Proteins of mouse MPC3 prostate cancer cells carrying an empty pLKO vector (rows 1–507 of 2536)

MPC3 is a cell line derived from a mouse prostate adenocarcinoma. These cells carried the empty pLKO lentiviral vector and serve as the control for a line in which the ubiquitin ligase RNF185 was knocked down by shRNA. Whole cells were analysed by label-free mass spectrometry.

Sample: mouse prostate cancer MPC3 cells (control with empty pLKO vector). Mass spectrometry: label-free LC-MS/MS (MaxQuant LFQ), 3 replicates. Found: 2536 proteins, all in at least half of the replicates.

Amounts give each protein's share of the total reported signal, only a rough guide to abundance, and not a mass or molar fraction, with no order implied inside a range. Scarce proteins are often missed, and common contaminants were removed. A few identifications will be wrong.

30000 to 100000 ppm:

| Gene | Protein name |
| --- | --- |
| Actb | Actin, cytoplasmic 1 |

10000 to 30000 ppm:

| Gene | Name |
| --- | --- |
| Eef1a1 | Elongation factor 1-alpha 1 |
| Eef2 | Elongation factor 2 |
| Eno1 | Alpha-enolase |
| Flna | Filamin-A |
| Flnb | Filamin-B |
| Gapdh | Glyceraldehyde-3-phosphate dehydrogenase |
| Hsp90ab1 | Heat shock protein HSP 90-beta |
| Hspa8 | Heat shock cognate 71 kDa protein |
| Lgals1 | Galectin-1 |
| Myh9 | Myosin-9 |
| Pgk1 | Phosphoglycerate kinase 1 |
| Pkm | Pyruvate kinase PKM |
| Ppia | Peptidyl-prolyl cis-trans isomerase A |
| Tuba1a/Tuba3a | Tubulin alpha-1A chain |
| Tubb4b/Tubb4a | Tubulin beta-4B chain |

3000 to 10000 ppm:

| Gene | Name |
| --- | --- |
| Aldoa | Fructose-bisphosphate aldolase A |
| Anxa1 | Annexin A1 |
| Anxa2 | Annexin A2 |
| Anxa3 | Annexin A3 |
| Atp5f1a | ATP synthase F(1) complex subunit alpha, mitochondrial |
| Atp5f1b | ATP synthase F(1) complex catalytic subunit beta, mitochondrial |
| Calr | Calreticulin |
| Cct2 | T-complex protein 1 subunit beta |
| Cct8 | T-complex protein 1 subunit theta |
| Cfl1 | Cofilin-1 |
| Eef1d | Elongation factor 1-delta |
| Eef1g | Elongation factor 1-gamma |
| Eif4a1 | Eukaryotic initiation factor 4A-I |
| Eif5a/Eif5a2 | Eukaryotic translation initiation factor 5A-1 |
| Hmgb2 | High mobility group protein B2 |
| Hsp90aa1 | Heat shock protein HSP 90-alpha |
| Hsp90b1 | Endoplasmin |
| Hspa5 | Endoplasmic reticulum chaperone BiP |
| Hspa9 | Stress-70 protein, mitochondrial |
| Hspd1 | 60 kDa heat shock protein, mitochondrial |
| Ldha | L-lactate dehydrogenase A chain |
| Mdh2 | Malate dehydrogenase, mitochondrial |
| Msn | Moesin |
| Nme1 | Nucleoside diphosphate kinase A |
| P4hb | Protein disulfide-isomerase |
| Pdia3 | Protein disulfide-isomerase A3 |
| Pgam1 | Phosphoglycerate mutase 1 |
| Prdx1 | Peroxiredoxin-1 |
| Ptma | Prothymosin alpha |
| Rps27a/Uba52/Ubb/… | Ubiquitin-ribosomal protein eS31 fusion protein |
| Rps3a | Small ribosomal subunit protein eS1 |
| Slc25a4 | ADP/ATP translocase 1 |
| Stip1 | Stress-induced-phosphoprotein 1 |
| Tagln2 | Transgelin-2 |
| Tpi1 | Triosephosphate isomerase |
| Vcp | Transitional endoplasmic reticulum ATPase |
| Ywhae | 14-3-3 protein epsilon |
| Ywhaz | 14-3-3 protein zeta/delta |

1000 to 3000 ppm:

| Gene | Description |
| --- | --- |
| Aars1 | Alanine--tRNA ligase, cytoplasmic |
| Actc1/Acta2/Actg2/… | Actin, alpha cardiac muscle 1 |
| Actn1 | Alpha-actinin-1 |
| Actn4 | Alpha-actinin-4 |
| Ahcy | Adenosylhomocysteinase |
| Anxa5 | Annexin A5 |
| Arhgdia | Rho GDP-dissociation inhibitor 1 |
| Atic | Bifunctional purine biosynthesis protein ATIC |
| Calu | Calumenin |
| Cand1 | Cullin-associated NEDD8-dissociated protein 1 |
| Canx | Calnexin |
| Cap1 | Adenylyl cyclase-associated protein 1 |
| Cct3 | T-complex protein 1 subunit gamma |
| Cct4 | T-complex protein 1 subunit delta |
| Cct5 | T-complex protein 1 subunit epsilon |
| Cct6a | T-complex protein 1 subunit zeta |
| Cct7 | T-complex protein 1 subunit eta |
| Cltc | Clathrin heavy chain 1 |
| Cs | Citrate synthase, mitochondrial |
| Csrp1 | Cysteine and glycine-rich protein 1 |
| Ddx5 | Probable ATP-dependent RNA helicase DDX5 |
| Dync1h1 | Cytoplasmic dynein 1 heavy chain 1 |
| Eef1b | Elongation factor 1-beta |
| Eif2s3x | Eukaryotic translation initiation factor 2 subunit 3, X-linked |
| Eif3a | Eukaryotic translation initiation factor 3 subunit A |
| Eif4b | Eukaryotic translation initiation factor 4B |
| Eif4g1 | Eukaryotic translation initiation factor 4 gamma 1 |
| ENSEMBL:ENSBTAP00000024146 |  |
| Eprs1 | Bifunctional glutamate/proline--tRNA ligase |
| Esd | S-formylglutathione hydrolase |
| Fabp5 | Fatty acid-binding protein 5 |
| Fasn | Fatty acid synthase |
| Fkbp4 | Peptidyl-prolyl cis-trans isomerase FKBP4 |
| Flnc | Filamin-C |
| Fscn1 | Fascin |
| G6pdx | Glucose-6-phosphate 1-dehydrogenase X |
| Gdi2 | Rab GDP dissociation inhibitor beta |
| Got2 | Aspartate aminotransferase, mitochondrial |
| Hmgb1 | High mobility group protein B1 |
| Hnrnpk | Heterogeneous nuclear ribonucleoprotein K |
| Hspa4 | Heat shock 70 kDa protein 4 |
| Hspe1 | 10 kDa heat shock protein, mitochondrial |
| Hsph1 | Heat shock protein 105 kDa |
| Impdh2 | Inosine-5'-monophosphate dehydrogenase 2 |
| Ipo5 | Importin-5 |
| Itgb1 | Integrin beta-1 |
| Kars1 | Lysine--tRNA ligase |
| Kpnb1 | Importin subunit beta-1 |
| Lmna | Prelamin-A/C |
| Lrrc59 | Leucine-rich repeat-containing protein 59 |
| Mif | Macrophage migration inhibitory factor |
| Myl6 | Myosin light polypeptide 6 |
| Myof | Myoferlin |
| Nap1l1 | Nucleosome assembly protein 1-like 1 |
| Ncl | Nucleolin |
| Nme2 | Nucleoside diphosphate kinase B |
| Npm1 | Nucleophosmin |
| Pa2g4 | Proliferation-associated protein 2G4 |
| Pabpc1 | Polyadenylate-binding protein 1 |
| Pcbp1 | Poly(rC)-binding protein 1 |
| Pcna | Proliferating cell nuclear antigen |
| Pebp1 | Phosphatidylethanolamine-binding protein 1 |
| Pfn1 | Profilin-1 |
| Pgd | 6-phosphogluconate dehydrogenase, decarboxylating |
| Phb2 | Prohibitin-2 |
| Phgdh | D-3-phosphoglycerate dehydrogenase |
| Plec | Plectin |
| Ppp2r1a | Serine/threonine-protein phosphatase 2A 65 kDa regulatory subunit A alpha isoform |
| Prdx2 | Peroxiredoxin-2 |
| Psat1 | Phosphoserine aminotransferase |
| Psmd2 | 26S proteasome non-ATPase regulatory subunit 2 |
| Rack1 | Small ribosomal subunit protein RACK1 |
| Ran | GTP-binding nuclear protein Ran |
| Ranbp1 | Ran-specific GTPase-activating protein |
| Rars1 | Arginine--tRNA ligase, cytoplasmic |
| Rpl10/Rpl10l | Large ribosomal subunit protein uL16 |
| Rpl13 | Large ribosomal subunit protein eL13 |
| Rpl18 | Large ribosomal subunit protein eL18 |
| Rpl23a | Large ribosomal subunit protein uL23 |
| Rpl3 | Large ribosomal subunit protein uL3 |
| Rpl4 | Large ribosomal subunit protein uL4 |
| Rpl5 | Large ribosomal subunit protein uL18 |
| Rpl6 | Large ribosomal subunit protein eL6 |
| Rpl7 | Large ribosomal subunit protein uL30 |
| Rpl7a | Large ribosomal subunit protein eL8 |
| Rpl8 | Large ribosomal subunit protein uL2 |
| Rplp0 | Large ribosomal subunit protein uL10 |
| Rps11 | Small ribosomal subunit protein uS17 |
| Rps12 | Small ribosomal subunit protein eS12 |
| Rps13 | Small ribosomal subunit protein uS15 |
| Rps16 | Small ribosomal subunit protein uS9 |
| Rps18 | Small ribosomal subunit protein uS13 |
| Rps19 | Small ribosomal subunit protein eS19 |
| Rps2 | Small ribosomal subunit protein uS5 |
| Rps3 | Small ribosomal subunit protein uS3 |
| Rps4x | Small ribosomal subunit protein eS4 |
| Rps6 | Small ribosomal subunit protein eS6 |
| Rps8 | Small ribosomal subunit protein eS8 |
| Rps9 | Small ribosomal subunit protein uS4 |
| Rpsa | Small ribosomal subunit protein uS2 |
| S100a4 | Protein S100-A4 |
| Serbp1 | SERPINE1 mRNA-binding protein 1 |
| Shmt2 | Serine hydroxymethyltransferase, mitochondrial |
| Slc25a3 | Solute carrier family 25 member 3 |
| Slc25a5 | ADP/ATP translocase 2 |
| Sod1 | Superoxide dismutase [Cu-Zn] |
| Sptan1 | Spectrin alpha chain, non-erythrocytic 1 |
| Sptbn1 | Spectrin beta chain, non-erythrocytic 1 |
| Tcp1 | T-complex protein 1 subunit alpha |
| Tkt | Transketolase |
| Tln1 | Talin-1 |
| Tpm4 | Tropomyosin alpha-4 chain |
| Tpt1 | Translationally-controlled tumor protein |
| Tubb5 | Tubulin beta-5 chain |
| Txn | Thioredoxin |
| Uba1 | Ubiquitin-like modifier-activating enzyme 1 |
| Vars1 | Valine--tRNA ligase |
| Vcl | Vinculin |
| Wdr1 | WD repeat-containing protein 1 |
| Ybx1 | Y-box-binding protein 1 |
| Ywhag | 14-3-3 protein gamma |

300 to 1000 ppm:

| Gene | Name |
| --- | --- |
| Abce1 | ATP-binding cassette sub-family E member 1 |
| Acly | ATP-citrate synthase |
| Aco2 | Aconitate hydratase, mitochondrial |
| Actr1a | Alpha-centractin |
| Aimp1 | Aminoacyl tRNA synthase complex-interacting multifunctional protein 1 |
| Akr1a1 | Aldo-keto reductase family 1 member A1 |
| Akr1b1 | Aldo-keto reductase family 1 member B1 |
| Aldh18a1 | Delta-1-pyrroline-5-carboxylate synthase |
| Aldh2 | Aldehyde dehydrogenase, mitochondrial |
| Anp32a | Acidic leucine-rich nuclear phosphoprotein 32 family member A |
| Anp32b | Acidic leucine-rich nuclear phosphoprotein 32 family member B |
| Anxa4 | Annexin A4 |
| Anxa6 | Annexin A6 |
| Ap2b1 | AP-2 complex subunit beta |
| Aprt | Adenine phosphoribosyltransferase |
| Arcn1 | Coatomer subunit delta |
| Arf1/Arf3/Arf2 | ADP-ribosylation factor 1 |
| Arf4 | ADP-ribosylation factor 4 |
| Asns | Asparagine synthetase [glutamine-hydrolyzing] |
| Atox1 | Copper transport protein ATOX1 |
| Atp1a1 | Sodium/potassium-transporting ATPase subunit alpha-1 |
| Atp2a2 | Sarcoplasmic/endoplasmic reticulum calcium ATPase 2 |
| Atp5f1c | ATP synthase F(1) complex subunit gamma, mitochondrial |
| Atp5f1d | ATP synthase F(1) complex subunit delta, mitochondrial |
| Atp5pd | ATP synthase peripheral stalk subunit d, mitochondrial |
| Atp5po | ATP synthase peripheral stalk subunit OSCP, mitochondrial |
| Basp1 | Brain acid soluble protein 1 |
| Bcap31 | B-cell receptor-associated protein 31 |
| Cacybp | Calcyclin-binding protein |
| Cad | Multifunctional protein CAD |
| Calm3/Calm2/Calm1/… | Calmodulin-3 |
| Capn2 | Calpain-2 catalytic subunit |
| Caprin1 | Caprin-1 |
| Capzb | F-actin-capping protein subunit beta |
| Cdc42 | Cell division control protein 42 homolog |
| Cdk1 | Cyclin-dependent kinase 1 |
| Ckap4 | Cytoskeleton-associated protein 4 |
| Ckap5 | Cytoskeleton-associated protein 5 |
| Clic1 | Chloride intracellular channel protein 1 |
| Clic4 | Chloride intracellular channel protein 4 |
| Cnbp | CCHC-type zinc finger nucleic acid binding protein |
| Cnn2 | Calponin-2 |
| Cnn3 | Calponin-3 |
| Copa | Coatomer subunit alpha |
| Copb1 | Coatomer subunit beta |
| Copb2 | Coatomer subunit beta' |
| Cops4 | COP9 signalosome complex subunit 4 |
| Csde1 | Cold shock domain-containing protein E1 |
| Cse1l | Exportin-2 |
| Cstb | Cystatin-B |
| Ctps1 | CTP synthase 1 |
| Cyb5r3 | NADH-cytochrome b5 reductase 3 |
| Dars1 | Aspartate--tRNA ligase, cytoplasmic |
| Dctn1 | Dynactin subunit 1 |
| Ddb1 | DNA damage-binding protein 1 |
| Ddx1 | ATP-dependent RNA helicase DDX1 |
| Ddx39a | ATP-dependent RNA helicase DDX39A |
| Ddx3x/D1Pas1 | ATP-dependent RNA helicase DDX3X |
| Dnaja1 | DnaJ homolog subfamily A member 1 |
| Dnaja2 | DnaJ homolog subfamily A member 2 |
| Dnmt1 | DNA (cytosine-5)-methyltransferase 1 |
| Dpysl2 | Dihydropyrimidinase-related protein 2 |
| Dpysl3 | Dihydropyrimidinase-related protein 3 |
| Dstn | Destrin |
| Dut | Deoxyuridine 5'-triphosphate nucleotidohydrolase |
| Ehd1 | EH domain-containing protein 1 |
| Eif2s1 | Eukaryotic translation initiation factor 2 subunit 1 |
| Eif2s2 | Eukaryotic translation initiation factor 2 subunit 2 |
| Eif3b | Eukaryotic translation initiation factor 3 subunit B |
| Eif3c | Eukaryotic translation initiation factor 3 subunit C |
| Eif3d | Eukaryotic translation initiation factor 3 subunit D |
| Eif3e | Eukaryotic translation initiation factor 3 subunit E |
| Eif3f | Eukaryotic translation initiation factor 3 subunit F |
| Eif3i | Eukaryotic translation initiation factor 3 subunit I |
| Eif3l | Eukaryotic translation initiation factor 3 subunit L |
| Eif4h | Eukaryotic translation initiation factor 4H |
| Elob | Elongin-B |
| ENSEMBL:ENSBTAP00000007350 |  |
| Epb41l2 | Band 4.1-like protein 2 |
| Etf1 | Eukaryotic peptide chain release factor subunit 1 |
| Fdps | Farnesyl pyrophosphate synthase |
| Fubp1 | Far upstream element-binding protein 1 |
| Fus | RNA-binding protein FUS |
| G3bp1 | Ras GTPase-activating protein-binding protein 1 |
| Ganab | Neutral alpha-glucosidase AB |
| Gars1 | Glycine--tRNA ligase |
| Gart | Trifunctional purine biosynthetic protein adenosine-3 |
| Gcn1 | Stalled ribosome sensor GCN1 |
| Glud1 | Glutamate dehydrogenase 1, mitochondrial |
| Gmps | GMP synthase [glutamine-hydrolyzing] |
| Gpd2 | Glycerol-3-phosphate dehydrogenase, mitochondrial |
| Gpi | Glucose-6-phosphate isomerase |
| Gsn | Gelsolin |
| Gspt1 | Eukaryotic peptide chain release factor GTP-binding subunit ERF3A |
| Gstm1 | Glutathione S-transferase Mu 1 |
| Gstp1/Gstp2 | Glutathione S-transferase P 1 |
| Hadha | Trifunctional enzyme subunit alpha, mitochondrial |
| Hars1 | Histidine--tRNA ligase, cytoplasmic |
| Hdgf | Hepatoma-derived growth factor |
| Hdlbp | Vigilin |
| Hint1 | Adenosine 5'-monophosphoramidase HINT1 |
| Hk1 | Hexokinase-1 |
| Hnrnpa1 | Heterogeneous nuclear ribonucleoprotein A1 |
| Hnrnpa2b1 | Heterogeneous nuclear ribonucleoproteins A2/B1 |
| Hnrnpd | Heterogeneous nuclear ribonucleoprotein D0 |
| Hnrnpf | Heterogeneous nuclear ribonucleoprotein F |
| Hnrnph1 | Heterogeneous nuclear ribonucleoprotein H |
| Hnrnpm | Heterogeneous nuclear ribonucleoprotein M |
| Hnrnpu | Heterogeneous nuclear ribonucleoprotein U |
| Hprt1 | Hypoxanthine-guanine phosphoribosyltransferase |
| Hspa1b | Heat shock 70 kDa protein 1B |
| Hspa4l | Heat shock 70 kDa protein 4L |
| Hspb1 | Heat shock protein beta-1 |
| Hyou1 | Hypoxia up-regulated protein 1 |
| Iars1 | Isoleucine--tRNA ligase, cytoplasmic |
| Idh2 | Isocitrate dehydrogenase [NADP], mitochondrial |
| Iqgap1 | Ras GTPase-activating-like protein IQGAP1 |
| Itga3 | Integrin alpha-3 |
| Khsrp | Far upstream element-binding protein 2 |
| Kif5b | Kinesin-1 heavy chain |
| Kpna2 | Importin subunit alpha-1 |
| Krt8 | Keratin, type II cytoskeletal 8 |
| Ktn1 | Kinectin |
| Lamp1 | Lysosome-associated membrane glycoprotein 1 |
| Lap3 | Cytosol aminopeptidase |
| Lars1 | Leucine--tRNA ligase, cytoplasmic |
| Lasp1 | LIM and SH3 domain protein 1 |
| Lgals3 | Galectin-3 |
| Lrp1 | Prolow-density lipoprotein receptor-related protein 1 |
| Lrpprc | Leucine-rich PPR motif-containing protein, mitochondrial |
| Lta4h | Leukotriene A-4 hydrolase |
| Map1b | Microtubule-associated protein 1B |
| Map4 | Microtubule-associated protein 4 |
| Mapre1 | Microtubule-associated protein RP/EB family member 1 |
| Marcks | Myristoylated alanine-rich C-kinase substrate |
| Mars1 | Methionine--tRNA ligase, cytoplasmic |
| Mat2a | S-adenosylmethionine synthase isoform type-2 |
| Mcm2 | DNA replication licensing factor MCM2 |
| Mcm3 | DNA replication licensing factor MCM3 |
| Mcm6 | DNA replication licensing factor MCM6 |
| Mcm7 | DNA replication licensing factor MCM7 |
| Mdh1 | Malate dehydrogenase, cytoplasmic |
| Mtap | S-methyl-5'-thioadenosine phosphorylase |
| Mthfd1 | C-1-tetrahydrofolate synthase, cytoplasmic |
| Mthfd1l | Monofunctional C1-tetrahydrofolate synthase, mitochondrial |
| Mybbp1a | Myb-binding protein 1A |
| Myh10 | Myosin-10 |
| Myl12b | Myosin regulatory light chain 12B |
| Naa15 | N-alpha-acetyltransferase 15, NatA auxiliary subunit |
| Naca | Nascent polypeptide-associated complex subunit alpha, muscle-specific form |
| Nars1 | Asparagine--tRNA ligase, cytoplasmic |
| Nasp | Nuclear autoantigenic sperm protein |
| Nedd4 | E3 ubiquitin-protein ligase NEDD4 |
| Nono | Non-POU domain-containing octamer-binding protein |
| Npepps | Puromycin-sensitive aminopeptidase |
| Nsfl1c | NSFL1 cofactor p47 |
| Nsun2 | RNA cytosine C(5)-methyltransferase NSUN2 |
| Nudc | Nuclear migration protein nudC |
| Ola1 | Obg-like ATPase 1 |
| Oxct1 | Succinyl-CoA:3-ketoacid coenzyme A transferase 1, mitochondrial |
| Oxr1 | Oxidation resistance protein 1 |
| Paics | Bifunctional phosphoribosylaminoimidazole carboxylase/phosphoribosylaminoimidazole succinocarboxamide synthetase |
| Palld | Palladin |
| Park7 | Parkinson disease protein 7 homolog |
| Pcbp2 | Poly(rC)-binding protein 2 |
| Pdap1 | 28 kDa heat- and acid-stable phosphoprotein |
| Pdcd6ip | Programmed cell death 6-interacting protein |
| Pdia4 | Protein disulfide-isomerase A4 |
| Pdia6 | Protein disulfide-isomerase A6 |
| Pdlim1 | PDZ and LIM domain protein 1 |
| Pdlim5 | PDZ and LIM domain protein 5 |
| Pfkl | ATP-dependent 6-phosphofructokinase, liver type |
| Phb1 | Prohibitin 1 |
| Plekhf1 | Pleckstrin homology domain-containing family F member 1 |
| Pls3 | Plastin-3 |
| Ppa1 | Inorganic pyrophosphatase |
| Ppib | Peptidyl-prolyl cis-trans isomerase B |
| Ppid | Peptidyl-prolyl cis-trans isomerase D |
| Ppm1g | Protein phosphatase 1G |
| Ppp1ca | Serine/threonine-protein phosphatase PP1-alpha catalytic subunit |
| Prdx4 | Peroxiredoxin-4 |
| Prdx6 | Peroxiredoxin-6 |
| Prep | Prolyl endopeptidase |
| Prmt1 | Protein arginine N-methyltransferase 1 |
| Prpf19 | Pre-mRNA-processing factor 19 |
| Psma1 | Proteasome subunit alpha type-1 |
| Psma4 | Proteasome subunit alpha type-4 |
| Psma5 | Proteasome subunit alpha type-5 |
| Psma6 | Proteasome subunit alpha type-6 |
| Psma7 | Proteasome subunit alpha type-7 |
| Psmb1 | Proteasome subunit beta type-1 |
| Psmb5 | Proteasome subunit beta type-5 |
| Psmb6 | Proteasome subunit beta type-6 |
| Psmc1 | 26S proteasome regulatory subunit 4 |
| Psmc2 | 26S proteasome regulatory subunit 7 |
| Psmc3 | 26S proteasome regulatory subunit 6A |
| Psmc4 | 26S proteasome regulatory subunit 6B |
| Psmc5 | 26S proteasome regulatory subunit 8 |
| Psmc6 | 26S proteasome regulatory subunit 10B |
| Psmd1 | 26S proteasome non-ATPase regulatory subunit 1 |
| Psmd11 | 26S proteasome non-ATPase regulatory subunit 11 |
| Psmd12 | 26S proteasome non-ATPase regulatory subunit 12 |
| Psmd13 | 26S proteasome non-ATPase regulatory subunit 13 |
| Psmd3 | 26S proteasome non-ATPase regulatory subunit 3 |
| Psmd4 | 26S proteasome non-ATPase regulatory subunit 4 |
| Psmd6 | 26S proteasome non-ATPase regulatory subunit 6 |
| Ptbp1 | Polypyrimidine tract-binding protein 1 |
| Ptges3 | Prostaglandin E synthase 3 |
| Rab11b | Ras-related protein Rab-11B |
| Rab14 | Ras-related protein Rab-14 |
| Rab1a | Ras-related protein Rab-1A |
| Rab7a | Ras-related protein Rab-7a |
| Rac1/Rac2/Rac3 | Ras-related C3 botulinum toxin substrate 1 |
| Rad23b | UV excision repair protein RAD23 homolog B |
| Ranbp3 | Ran-binding protein 3 |
| Rangap1 | Ran GTPase-activating protein 1 |
| Rbbp7 | Histone-binding protein RBBP7 |
| Rbm3 | RNA-binding protein 3 |
| Rcc2 | Protein RCC2 |
| Rhoa | Transforming protein RhoA |
| Rnh1 | Ribonuclease inhibitor |
| Rpl10a | Large ribosomal subunit protein uL1 |
| Rpl11 | Large ribosomal subunit protein uL5 |
| Rpl12 | Large ribosomal subunit protein uL11 |
| Rpl13a | Large ribosomal subunit protein uL13 |
| Rpl14 | Large ribosomal subunit protein eL14 |
| Rpl15 | Large ribosomal subunit protein eL15 |
| Rpl17 | Large ribosomal subunit protein uL22 |
| Rpl18a | Large ribosomal subunit protein eL20 |
| Rpl19 | Large ribosomal subunit protein eL19 |
| Rpl21 | Large ribosomal subunit protein eL21 |
| Rpl22 | Large ribosomal subunit protein eL22 |
| Rpl23 | Large ribosomal subunit protein uL14 |
| Rpl24 | Large ribosomal subunit protein eL24 |
| Rpl26 | Large ribosomal subunit protein uL24 |
| Rpl27 | Large ribosomal subunit protein eL27 |
| Rpl27a | Large ribosomal subunit protein uL15 |
| Rpl28 | Large ribosomal subunit protein eL28 |
| Rpl29 | Large ribosomal subunit protein eL29 |
| Rpl30 | Large ribosomal subunit protein eL30 |
| Rpl31 | Large ribosomal subunit protein eL31 |
| Rpl32 | Large ribosomal subunit protein eL32 |
| Rpl34 | Large ribosomal subunit protein eL34 |
| Rpl36 | Large ribosomal subunit protein eL36 |
| Rpl36a | Large ribosomal subunit protein eL42 |
| Rpl9 | Large ribosomal subunit protein uL6 |
| Rplp1 | Large ribosomal subunit protein P1 |
| Rplp2 | Large ribosomal subunit protein P2 |
| Rpn1 | Dolichyl-diphosphooligosaccharide--protein glycosyltransferase subunit 1 |
| Rps14 | Small ribosomal subunit protein uS11 |
| Rps15a | Small ribosomal subunit protein uS8 |
| Rps17 | Small ribosomal subunit protein eS17 |
| Rps20 | Small ribosomal subunit protein uS10 |
| Rps21 | Small ribosomal subunit protein eS21 |
| Rps24 | Small ribosomal subunit protein eS24 |
| Rps25 | Small ribosomal subunit protein eS25 |
| Rps26 | Small ribosomal subunit protein eS26 |
| Rps27 | Small ribosomal subunit protein eS27 |
| Rps28 | Small ribosomal subunit protein eS28 |
| Rps5 | Small ribosomal subunit protein uS7 |
| Rps7 | Small ribosomal subunit protein eS7 |
| Rrbp1 | Ribosome-binding protein 1 |
| Rtcb | RNA-splicing ligase RtcB homolog |
| Rtn4 | Reticulon-4 |
| S100a11 | Protein S100-A11 |
| S100a6 | Protein S100-A6 |
| Sars1 | Serine--tRNA ligase, cytoplasmic |
| Sdha | Succinate dehydrogenase [ubiquinone] flavoprotein subunit, mitochondrial |
| Sec31a | Protein transport protein Sec31A |
| Septin11 | Septin-11 |
| Septin2 | Septin-2 |
| Septin7 | Septin-7 |
| Septin9 | Septin-9 |
| Serpinb6 | Serpin B6 |
| Set | Protein SET |
| Sfpq | Splicing factor, proline- and glutamine-rich |
| Slc3a2 | Amino acid transporter heavy chain SLC3A2 |
| Smc2 | Structural maintenance of chromosomes protein 2 |
| Smc4 | Structural maintenance of chromosomes protein 4 |
| Snd1 | Staphylococcal nuclease domain-containing protein 1 |
| Snrpd2 | Small nuclear ribonucleoprotein Sm D2 |
| Snx3 | Sorting nexin-3 |
| Srm | Spermidine synthase |
| Srsf2 | Serine/arginine-rich splicing factor 2 |
| Ssb | Lupus La protein homolog |
| St13 | Hsc70-interacting protein |
| Strap | Serine-threonine kinase receptor-associated protein |
| Sumo2 | Small ubiquitin-related modifier 2 |
| Syncrip | Heterogeneous nuclear ribonucleoprotein Q |
| Taldo1 | Transaldolase |
| Tardbp | TAR DNA-binding protein 43 |
| Tars1 | Threonine--tRNA ligase 1, cytoplasmic |
| Tbca | Tubulin-specific chaperone A |
| Tcea1 | Transcription elongation factor A protein 1 |
| Tes | Testin |
| Tfrc | Transferrin receptor protein 1 |
| Tnpo1 | Transportin-1 |
| Tpm1 | Tropomyosin alpha-1 chain |
| Tpp2 | Tripeptidyl-peptidase 2 |
| Trim28 | Transcription intermediary factor 1-beta |
| Tuba1b | Tubulin alpha-1B chain |
| Tubb6 | Tubulin beta-6 chain |
| Tufm | Elongation factor Tu, mitochondrial |
| Txndc5 | Thioredoxin domain-containing protein 5 |
| Txnl1 | Thioredoxin-like protein 1 |
| Txnrd1 | Thioredoxin reductase 1, cytoplasmic |
| Ubap2l | Ubiquitin-associated protein 2-like |
| Ube2l3 | Ubiquitin-conjugating enzyme E2 L3 |
| Ube2n | Ubiquitin-conjugating enzyme E2 N |
| Ubqln2 | Ubiquilin-2 |
| Ugdh | UDP-glucose 6-dehydrogenase |
| Ugp2 | UTP--glucose-1-phosphate uridylyltransferase |
| Umps | Uridine 5'-monophosphate synthase |
| Upf1 | Regulator of nonsense transcripts 1 |
| Usp14 | Ubiquitin carboxyl-terminal hydrolase 14 |
| Usp5 | Ubiquitin carboxyl-terminal hydrolase 5 |
| Vat1 | Synaptic vesicle membrane protein VAT-1 homolog |
| Vps35 | Vacuolar protein sorting-associated protein 35 |
| Yars1 | Tyrosine--tRNA ligase, cytoplasmic |
| Ywhab | 14-3-3 protein beta/alpha |
| Ywhah | 14-3-3 protein eta |
| Ywhaq | 14-3-3 protein theta |
| Zyx | Zyxin |

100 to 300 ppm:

| Gene | Description |
| --- | --- |
| Btf3 | Transcription factor BTF3 |
| Eif6 | Eukaryotic translation initiation factor 6 |
| Gsto1 | Glutathione S-transferase omega-1 |
| Mcm4 | DNA replication licensing factor MCM4 |
| Mcm5 | DNA replication licensing factor MCM5 |
| Niban2 | Protein Niban 2 |
| Psmb7 | Proteasome subunit beta type-7 |
| Sec23b | Protein transport protein Sec23B |
| Stmn1 | Stathmin |

Cytoskeletal actin, translation elongation factors, HSP90 and glycolytic enzymes such as GAPDH, enolase and pyruvate kinase lead the list, as expected for a proliferating cultured line. Galectin-1 and the filamins are also among the most abundant proteins, in keeping with a tumour cell with a well-developed actin cytoskeleton.